Title: Danio rerio hhatla – Hedgehog acyltransferase-like, a

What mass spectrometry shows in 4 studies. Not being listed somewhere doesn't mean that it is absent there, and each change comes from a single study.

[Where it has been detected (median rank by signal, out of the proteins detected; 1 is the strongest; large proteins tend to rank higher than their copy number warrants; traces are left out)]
- larval trunk  no. 900 of 5700 (1 study)
- larva  no. 590 of 1300 (1 study)
- atrium  no. 3600 of 5300 (1 study)

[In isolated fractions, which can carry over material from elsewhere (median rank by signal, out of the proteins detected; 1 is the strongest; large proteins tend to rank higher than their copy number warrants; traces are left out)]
- skeletal muscle, mitochondria  no. 50 of 1100 (1 study)